**Lipids of 6-month-old male mouse liver (Alb-Cre control) [1-237 of 475]**

Livers were taken from 6-month-old male mice that carry an albumin-promoter Cre transgene but keep both normal copies of Sart1, so they serve as controls for a hepatocyte-specific Sart1 knockout. SART1 is a component of the spliceosome's U4/U6.U5 tri-snRNP, and its loss in hepatocytes leads to fatty liver and later liver tumours. Lipids were extracted with methyl tert-butyl ether and measured by reversed-phase liquid chromatography–mass spectrometry in negative ion mode.

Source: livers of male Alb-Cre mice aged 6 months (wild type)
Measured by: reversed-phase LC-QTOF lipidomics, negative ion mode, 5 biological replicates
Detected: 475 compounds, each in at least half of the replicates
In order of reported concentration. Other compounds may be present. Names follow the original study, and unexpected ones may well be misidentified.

PC 16:0_18:2; PC 16:0_22:6; PC 16:0_20:4; PC 18:0_20:4; PC 16:0_18:1; PC 18:0_18:2; PC 18:0_22:6; PE 16:0_22:6; PC 18:1_18:2; PC 18:0_18:1; PE 18:0_20:4; PC 16:0_20:3; PC 18:1_22:6; PC 18:1_20:4; FA 18:1; PS 18:0_20:4; PC 18:0_20:3; FA 18:2; PC 16:0_16:0; PE 18:0_22:6; PE 16:0_20:4; PI 18:0_20:4; PC 18:2_18:2; PC 16:1_18:2; PE 18:1_20:4; PE 18:1_22:6; FA 20:4.
PS 18:0_22:6; PC 18:0_20:2; FA 22:6; PC 16:0_18:0; PI 18:0_20:3; PE 18:0_18:2; PI 16:0_20:4; PE 18:1_18:2; PE 16:0_18:2; PI 18:1_20:4; FA 16:1; PC 18:2_18:3; PS 16:0_22:6; PC 16:1_20:4; PE P-16:0_20:4; LPI 18:0; PC 15:0_18:2; PS 18:0_22:4; PC 20:0_20:4; PI 18:0_18:2; PC 17:0_18:2; PC 18:2_19:0; CL 18:2_18:2_18:2_18:2; PC 15:0_20:4; PE 16:0_22:5; PC 16:1_22:6; PS 18:0_20:3.
LPE 20:4; PI 18:1_18:2; PS 18:0_18:2; PC 14:0_22:6; PC O-16:0_18:0; PE P-18:1_20:4; PE P-18:0_20:4; PS 38:4; PC 17:0_20:4; PE 16:0_18:1; PS 16:0_20:4; PC 19:0_20:4; PC O-18:1_16:0; Cer 18:1;O2/24:1; LPE 18:0; Cer 18:1;O2/24:0; Cer 18:1;O2/22:0; PI 16:0_18:2; PC 18:0_22:4; PS 18:0_18:1; PC 18:0_22:5; PC 15:1_18:1; PI 18:0_22:6; LPE 16:0; CL 18:1_18:2_18:2_18:2; PE 20:0_20:4; PC 18:1_20:0.
PS 18:0_22:5; PE 18:0_18:1; PC 20:4_22:6; PC 16:1_18:3; Cer 18:2;O2/24:0; ST 27:1;O;S; DMPE 16:1_22:5; PE 18:0_22:4; PE 16:1_20:4; FA 20:3; PE 17:0_20:4; FA 20:5; PC 20:0_22:6; FA 22:5; PE 19:0_20:4; PC 20:0_20:3; PC 17:1_18:2; PC 18:1_19:0; PS 18:1_20:4; FA 20:1; PG 18:2_22:6; Taurocholic acid; PG 16:0_18:1; PC O-18:1_20:4; FA 22:4; PC O-34:5; PG 18:1_18:2.
PE 18:0_22:5; PC 14:0_18:2; PS 20:1_20:4; PC 20:2_20:4; PE P-16:0_22:6; PC 15:0_18:1; PE P-16:0_22:4; PG 18:1_22:6; PC O-16:0_20:4; LPE 18:1; PS 38:5; PC 18:1_22:1; PG 22:6_22:6; PC 20:1_22:6; CL 18:1_18:1_18:2_18:2; PE P-18:0_18:2; PI 17:0_20:4; PI 19:0_20:4; FA 20:2; Cer 18:1;O2/23:0; PG 16:0_18:2; CL 16:1_18:2_18:2_18:2; PI 18:0_22:4; PE P-18:0_22:6; PE 20:1_20:4; Cer 18:2;O2/24:1; Taurochenodeoxycholic acid.
PE O-18:0_22:6; PE 20:1_22:6; PE 18:1_20:1; PI 16:0_22:6; PE P-18:0_22:4; PE 18:0_20:3; PE 16:1_18:2; Cer 18:1;O2/22:1; PG 18:0_18:2; CL 18:2_18:2_18:2_20:3; PE P-20:0_20:4; PC O-36:5; PC O-18:0_20:4; PC 17:0_20:3; PS 18:1_22:6; FAHFA 18:2_22:3; PC 20:0_22:5; PE O-18:0_18:1; OxPC 16:0_18:1; PE O-18:0_20:4; PE 16:1_22:6; PE 17:1_20:4; PE O-18:0_18:2; HexCer 18:1;O2/22:0; PE P-18:1_22:4; PI 18:0_22:5; PC O-20:0_20:4.
PC 20:0_18:1; PC 18:2_24:0; PS 20:0_22:6; PG 18:2_18:2; PE P-18:1_22:6; LPE 22:4; PE 18:2_20:0; PE 20:0_22:6; PS 40:6; PE 18:0_20:1; PE 17:0_22:6; PG 18:1_20:4; PE 17:0_18:2; PE O-18:0_20:1; Cer 18:2;O2/23:0; Cer 18:1;O2/16:0; PC 19:0_22:6; PE P-18:1_22:5; PS 18:1_18:1; OxPC 16:0_18:2; PI 18:0_18:1; Cer 18:1;O2/20:0; CL 74:8; OxPC 16:0_22:5; Cer 18:1;O2/21:0; LPI 18:1; PG 18:2_20:4.
PE 16:0_16:1; PE 18:3_22:6; FAHFA 20:4_22:3; PS 17:0_20:4; PE P-20:0_22:6; FAHFA 18:1_20:3; PS 17:1_18:0; LPG 18:1; CL 16:1_18:1_18:1_18:2; PC O-16:0_18:2; PS 19:0_22:6; DMPE 18:0_20:4; PG 20:4_22:6; FA 17:1; PS 40:9; PE 18:2_19:0; PE O-18:0_22:4; PE 20:2_22:6; LPI 16:0; CL 16:1_18:2_18:2_20:3; LPE 22:5; PS 42:2; PS P-18:0_20:4; PI 20:1_20:4; PS 19:0_18:2; PS 20:4_20:4; FA 22:1.
LPS 18:0; PC O-38:8; PS 42:9; DMPE 18:1_22:6; HexCer 18:1;O2/24:1; PE O-18:0_22:5; LPG 18:2; PE 20:4_22:1; PE O-16:0_18:2; PA 16:0_18:1; PS 16:0_18:2; PI 18:1_22:6; HexCer 18:1;O2/24:0; PG 22:5_22:6; PE 18:2_22:0; ST 28:1;O;S; PI 16:1_20:4; Cer 18:0;O2/24:1; PG 18:1_22:5; PI 16:1_18:2; PG 18:1_22:4.

Phosphatidylcholines with a palmitoyl chain paired to linoleate, docosahexaenoate or arachidonate lead the list, and arachidonate- and docosahexaenoate-containing PE, PS and PI species follow, as expected for hepatocyte membranes. Free oleic and linoleic acids also rank high. Negative ion mode does not capture neutral lipids such as triacylglycerols or cholesteryl esters, so the stored fat of the liver is not represented.